# TOMM40, Translocase of outer mitochondrial membrane 40, Canis lupus [F1PWL7]

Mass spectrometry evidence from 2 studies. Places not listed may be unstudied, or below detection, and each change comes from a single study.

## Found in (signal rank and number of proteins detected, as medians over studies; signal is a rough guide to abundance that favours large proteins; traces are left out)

- endothelial colony-forming cells: rank 1900 of 7200 (1 study)

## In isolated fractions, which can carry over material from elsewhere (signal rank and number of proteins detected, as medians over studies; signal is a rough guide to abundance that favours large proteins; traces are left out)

- cecum, mucus: rank 710 of 2700 (1 study)
- distal colon, mucus: rank 940 of 3600 (1 study)
- duodenum, mucus: rank 980 of 3300 (1 study)
- jejunum, mucus: rank 1000 of 3500 (1 study)